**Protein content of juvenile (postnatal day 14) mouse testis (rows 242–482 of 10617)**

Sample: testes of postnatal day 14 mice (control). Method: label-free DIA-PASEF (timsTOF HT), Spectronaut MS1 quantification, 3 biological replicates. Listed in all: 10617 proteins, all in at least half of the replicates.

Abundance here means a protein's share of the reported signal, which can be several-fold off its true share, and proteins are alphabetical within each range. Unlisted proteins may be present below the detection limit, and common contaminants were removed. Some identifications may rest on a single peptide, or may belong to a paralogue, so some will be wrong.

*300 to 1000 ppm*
Gene	Description
Abat	4-aminobutyrate aminotransferase, mitochondrial
Acadl	Long-chain specific acyl-CoA dehydrogenase, mitochondrial
Acat1	Acetyl-CoA acetyltransferase, mitochondrial
Acly	ATP-citrate synthase
Actn4	Alpha-actinin-4
Adh5	Alcohol dehydrogenase class-3
Ahnak	AHNAK nucleoprotein (desmoyokin)
Akap12	A-kinase anchor protein 12
Akr1b8	Aldose reductase-related protein 2
Akr1cl	Aldo-keto reductase family 1, member C-like
Aldh1a2	Retinal dehydrogenase 2
Aldh9a1	4-trimethylaminobutyraldehyde dehydrogenase
Anp32b	Acidic leucine-rich nuclear phosphoprotein 32 family member B
Anp32e	Acidic leucine-rich nuclear phosphoprotein 32 family member E
Apoa4	Apolipoprotein A-IV
Atox1	Copper transport protein ATOX1
B2m	Beta-2-microglobulin
Blmh	Bleomycin hydrolase
Borcs5	BLOC-1-related complex subunit 5
Cad	Multifunctional protein CAD
Cald1	Caldesmon 1
Cand1	Cullin-associated NEDD8-dissociated protein 1
Cand2	Cullin-associated NEDD8-dissociated protein 2
Cap1	Adenylyl cyclase-associated protein 1
Ccser2	Serine-rich coiled-coil domain-containing protein 2
Cct3	T-complex protein 1 subunit gamma
Cct6b	T-complex protein 1 subunit zeta-2
Cdc37	Hsp90 co-chaperone Cdc37
Chchd2l	Coiled-coil-helix-coiled-coil-helix domain-containing 2-like
Cirbp	Cold-inducible RNA-binding protein
Clic1	Chloride intracellular channel protein 1
Cltc	Clathrin heavy chain 1
Clu	Clusterin
Cmpk1	UMP-CMP kinase
Cpt2	Carnitine O-palmitoyltransferase 2, mitochondrial
Crabp1	Cellular retinoic acid-binding protein 1
Crnkl1	Crooked neck-like protein 1
Csl	Citrate synthase
Csrp1	Cysteine and glycine-rich protein 1
Ctps2	CTP synthase 2
Dbi	Acyl-CoA-binding protein
Ddt	D-dopachrome decarboxylase
Ddx5	Probable ATP-dependent RNA helicase DDX5
Dhx9	RNA helicase
Dlat	Dihydrolipoyllysine-residue acetyltransferase component of pyruvate dehydrogenase complex, mitochondrial
Dld	Dihydrolipoyl dehydrogenase, mitochondrial
Dmxl2	DmX-like protein 2
Dpysl2	Dihydropyrimidinase-related protein 2
Dut	Deoxyuridine 5'-triphosphate nucleotidohydrolase
Efhd2	EF-hand domain-containing protein D2
Eftud2	116 kDa U5 small nuclear ribonucleoprotein component
Ehd3	EH domain-containing protein 3
Eif2s1	Eukaryotic translation initiation factor 2 subunit 1
Eif3b	Eukaryotic translation initiation factor 3 subunit B
Eif4a1	Eukaryotic initiation factor 4A-I
Eif4h	Eukaryotic translation initiation factor 4H
Elavl1	ELAV-like protein 1
Elob	Elongin-B
Eloc	Elongin-C
Erh	Enhancer of rudimentary homolog
Erp29	Endoplasmic reticulum resident protein 29
Esd	S-formylglutathione hydrolase
Etfb	Electron transfer flavoprotein subunit beta
Ewsr1	RNA-binding protein EWS
Fabp9	Fatty acid-binding protein 9
Faim	Fas apoptotic inhibitory molecule 1
Fancd2	Fanconi anemia group D2 protein homolog
Fdxr	NADPH:adrenodoxin oxidoreductase, mitochondrial
Fh	Fumarate hydratase, mitochondrial
Fkbp1a	Peptidyl-prolyl cis-trans isomerase FKBP1A
Flnb	Filamin-B
Foxred1	FAD-dependent oxidoreductase domain-containing protein 1
Gamt	Guanidinoacetate N-methyltransferase
Ganab	Neutral alpha-glucosidase AB
Gatm	Glycine amidinotransferase, mitochondrial
Gcna	Germ cell nuclear acidic protein
Glo1	Lactoylglutathione lyase
Glrx3	Glutaredoxin-3
Gm2a	Ganglioside GM2 activator
Gpi	Glucose-6-phosphate isomerase
Gstm4	Glutathione S-transferase Mu 4
Gstm5	Glutathione S-transferase Mu 5
Gstp1	Glutathione S-transferase P 1
H1-5	Histone H1.5
H3c2	Histone H3.2
Hadha	Trifunctional enzyme subunit alpha, mitochondrial
Hbb-b2	Hemoglobin subunit beta-2
Hdac6	Protein deacetylase HDAC6
Hectd4	HECT domain E3 ubiquitin protein ligase 4
Hibadh	3-hydroxyisobutyrate dehydrogenase, mitochondrial
Hmgb3	High mobility group protein B3
Hnrnpa0	Heterogeneous nuclear ribonucleoprotein A0
Hnrnpc	Heterogeneous nuclear ribonucleoproteins C1/C2
Hnrnpl	Heterogeneous nuclear ribonucleoprotein L
Hnrnpm	Heterogeneous nuclear ribonucleoprotein M
Hnrnpr	Heterogeneous nuclear ribonucleoprotein R
Hsd17b10	17beta-hydroxysteroid dehydrogenase type 10/short chain L-3-hydroxyacyl-CoA dehydrogenase
Hspa2	Heat shock-related 70 kDa protein 2
Hspa9	Stress-70 protein, mitochondrial
Idh3a	Isocitrate dehydrogenase [NAD] subunit alpha, mitochondrial
Igf2bp1	Insulin-like growth factor 2 mRNA-binding protein 1
Igkc	Immunoglobulin kappa constant
Impa1	Inositol-1-monophosphatase
Isyna1	Inositol-3-phosphate synthase 1
Itpa	Inosine triphosphate pyrophosphatase
Kng1	Kininogen-1
Lancl2	LanC-like protein 2
Lipt2	Octanoyl-[acyl-carrier-protein]:protein N-octanoyltransferase LIPT2, mitochondrial
Lonp1	Lon protease homolog, mitochondrial
Ltbp4	Latent-transforming growth factor beta-binding protein 4
Lzic	Protein LZIC
Macf1	Microtubule-actin cross-linking factor 1, isoforms 1/2/3/4
Magea13	MAGE family member A13
Map4	Microtubule-associated protein 4
Marf1	Meiosis regulator and mRNA stability factor 1
Mat2a	S-adenosylmethionine synthase isoform type-2
Matr3	Matrin-3
Me2	NAD-dependent malic enzyme, mitochondrial
Mtmr10	Myotubularin-related protein 10
Myl6	Myosin light polypeptide 6
Naa35	N-alpha-acetyltransferase 35, NatC auxiliary subunit
Naca	Nascent polypeptide-associated complex subunit alpha, muscle-specific form
Nap1l4	Nap1l4 protein
Nol8	Nucleolar protein 8
Nsfl1c	NSFL1 cofactor p47
Nudc	Nuclear migration protein nudC
Oat	Ornithine aminotransferase, mitochondrial
Otub1	Ubiquitin thioesterase OTUB1
Otud4	OTU domain-containing protein 4
Oxct1	Succinyl-CoA:3-ketoacid coenzyme A transferase 1, mitochondrial
Oxr1	Oxidation resistance protein 1
Pabpc1	Polyadenylate-binding protein 1
Pafah1b1	Platelet-activating factor acetylhydrolase IB subunit beta
Pafah1b2	Platelet-activating factor acetylhydrolase IB subunit alpha2
Pafah1b3	Platelet-activating factor acetylhydrolase IB subunit alpha1
Papolg	Poly(A) polymerase gamma
Parp1	Poly [ADP-ribose] polymerase
Pcna	Proliferating cell nuclear antigen
Pcnt	Pericentrin
Pdcd11	Protein RRP5 homolog
Pdia6	Protein disulfide-isomerase A6
Pex5	Peroxisomal targeting signal 1 receptor
Pgk1	Phosphoglycerate kinase 1
Pgrmc1	Membrane-associated progesterone receptor component 1
Pias1	E3 SUMO-protein ligase PIAS1
Plcg2	1-phosphatidylinositol 4,5-bisphosphate phosphodiesterase gamma-2
Polk	DNA polymerase kappa
Ppa1	Inorganic pyrophosphatase
Ppp1cb	Serine/threonine-protein phosphatase PP1-beta catalytic subunit
Ppp1r18	Phostensin
Ppp1r21	Protein phosphatase 1 regulatory subunit 21
Ppp2r1b	Serine/threonine-protein phosphatase 2A 65 kDa regulatory subunit A beta isoform
Prdx3	Thioredoxin-dependent peroxide reductase, mitochondrial
Prep	Prolyl endopeptidase
Psat1	Phosphoserine aminotransferase
Psma4	Proteasome subunit alpha type-4
Psma7	Proteasome subunit alpha type-7
Psmb1	Proteasome subunit beta type-1
Psmb3	Proteasome subunit beta type-3
Psmb5	Proteasome subunit beta type-5
Psmd12	26S proteasome non-ATPase regulatory subunit 12
Ptges3	Prostaglandin E synthase 3
Ptgr1	Prostaglandin reductase 1
Ptpa	Serine/threonine-protein phosphatase 2A activator
Ptprf	Receptor-type tyrosine-protein phosphatase F
Rab10	Ras-related protein Rab-10
Rab1a	Ras-related protein Rab-1A
Rab5c	Ras-related protein Rab-5C
Rack1	Small ribosomal subunit protein RACK1
Rbm25	RNA-binding protein 25
Rbm3	RNA-binding protein 3
Rbm8a	RNA-binding protein 8A
Rpl12	Large ribosomal subunit protein uL11
Rpl14	Large ribosomal subunit protein eL14
Rpl18a	Large ribosomal subunit protein eL20
Rpl23	Large ribosomal subunit protein uL14
Rpl23a	Large ribosomal subunit protein uL23
Rpl28	Large ribosomal subunit protein eL28
Rpl30	Large ribosomal subunit protein eL30
Rpl31	Large ribosomal subunit protein eL31
Rpl34	Large ribosomal subunit protein eL34
Rpl35a	Large ribosomal subunit protein eL33
Rpl5	Large ribosomal subunit protein uL18
Rpl6	Large ribosomal subunit protein eL6
Rpl9	Large ribosomal subunit protein uL6
Rplp1	Large ribosomal subunit protein P1
Rprd2	Regulation of nuclear pre-mRNA domain-containing protein 2
Rps13	Small ribosomal subunit protein uS15
Rps14	Small ribosomal subunit protein uS11
Rps17	Small ribosomal subunit protein eS17
Rps21	Small ribosomal subunit protein eS21
Rps25	Small ribosomal subunit protein eS25
Rps28	Small ribosomal subunit protein eS28
Rps3a	Small ribosomal subunit protein eS1
Rps4x	Small ribosomal subunit protein eS4
Rps8	Small ribosomal subunit protein eS8
Rrm1	Ribonucleoside-diphosphate reductase large subunit
Ruvbl1	RuvB-like 1
Sae1	SUMO-activating enzyme subunit 1
Scml2	Scm polycomb group protein-like 2
Scp2	Sterol carrier protein 2
Serbp1	SERPINE1 mRNA-binding protein 1
Serpina3c	Serine protease inhibitor A3C
Set	Protein SET
Sf3b1	Splicing factor 3B subunit 1
Sf3b3	Splicing factor 3B subunit 3
Skp1	S-phase kinase-associated protein 1
Snd1	Staphylococcal nuclease domain-containing protein 1
Snrpd1	Small nuclear ribonucleoprotein Sm D1
Sod2	Superoxide dismutase [Mn], mitochondrial
Srsf9	Serine/arginine-rich splicing factor 9
Sub1	Activated RNA polymerase II transcriptional coactivator p15
Sumo2	Small ubiquitin-related modifier 2
Syap1	Synapse-associated protein 1
Syncrip	Heterogeneous nuclear ribonucleoprotein Q
Tardbp	TAR DNA-binding protein 43
Tbca	Tubulin-specific chaperone A
Tcp1	T-complex protein 1 subunit alpha
Tgfbr1	TGF-beta receptor type-1
Thoc2	THO complex subunit 2
Thop1	Thimet oligopeptidase
Tmpo	Lamina-associated polypeptide 2, isoforms alpha/zeta
Tomm34	Mitochondrial import receptor subunit TOM34
Tra2b	Transformer-2 protein homolog beta
Tsn	Translin
Ttll5	Tubulin polyglutamylase TTLL5
Uaca	Uveal autoantigen with coiled-coil domains and ankyrin repeats
Uba1	Ubiquitin-like modifier-activating enzyme 1
Ube2k	Ubiquitin-conjugating enzyme E2 K
Ube2n	Ubiquitin-conjugating enzyme E2 N
Ube2o	(E3-independent) E2 ubiquitin-conjugating enzyme UBE2O
Ube2v1	Ubiquitin-conjugating enzyme E2 variant 1
Usp34	Ubiquitin carboxyl-terminal hydrolase 34
Utp20	Small subunit processome component 20 homolog
Vars1	Valine--tRNA ligase
Vars2	Valine--tRNA ligase, mitochondrial
Vat1	Synaptic vesicle membrane protein VAT-1 homolog
Vcl	Vinculin
Vcpip1	ubiquitinyl hydrolase 1
Xrn1	5'-3' exoribonuclease 1
Ywhah	14-3-3 protein eta